# Homo sapiens SETSIP (Protein SETSIP)

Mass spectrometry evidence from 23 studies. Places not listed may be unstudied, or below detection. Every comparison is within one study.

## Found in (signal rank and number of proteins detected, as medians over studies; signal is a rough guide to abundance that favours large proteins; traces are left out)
• medulloblastoma [#200 of 7200 (1 study)]
• ventricular zone [#120 of 2600 (1 study)]
• skeletal muscle organoids [#75 of 920 (1 study)]
• Caki-1 cells [#150 of 2200 (1 study)]
• AGS cells [#230 of 5200 (2 studies, 220 to 230)]
• cortical plate [#170 of 2600 (1 study)]
• pancreatic ductal adenocarcinoma cells [#150 of 1400 (1 study)]
• aortic smooth muscle cells [#300 of 5300 (1 study)]
• 786-O cells [#200 of 1600 (1 study)]
• SiHa cells [#240 of 1400 (1 study)]
• OCI cells [#470 of 2900 (1 study)]
• colon organoids [#600 of 3300 (1 study)]
• spleen [#660 of 3200 (1 study)]
• C-33 A cells [#540 of 1400 (1 study)]
• uterine fluid [#770 of 2400 (1 study)]
• mitral valve [#440 of 780 (1 study)]
• decidua [#850 of 1900 (1 study)]
• hippocampus [#1300 of 4100 (1 study)]
• chorionic villi [#960 of 1500 (1 study)]
• pancreatic cancer cell lines [#1900 of 3500 (1 study)]

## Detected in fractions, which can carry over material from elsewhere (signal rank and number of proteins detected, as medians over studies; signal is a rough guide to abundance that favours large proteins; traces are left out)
• neuroblastoma tumoroids, culture medium [#97 of 1200 (1 study)]
• K562 cells, lysosomes [#380 of 3700 (1 study)]

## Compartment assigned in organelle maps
• nucleus [NCI-H1975 cells]

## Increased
• actinomycin D (18 h) vs untreated, in human MDA-MB-231 breast cancer cells: 1.7x (n=5)

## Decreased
• ATP6V1E1 knockdown vs non-targeting control, in lysosomes isolated by Lyso-IP from human K562 CRISPRi cells (total lysosomal extract): 2.6x (n=3)

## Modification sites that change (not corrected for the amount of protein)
• S161 phosphorylation (P0DME0): 10% serum (10 min) vs untreated, in human ML-1 cells: 1.8x lower (n=4)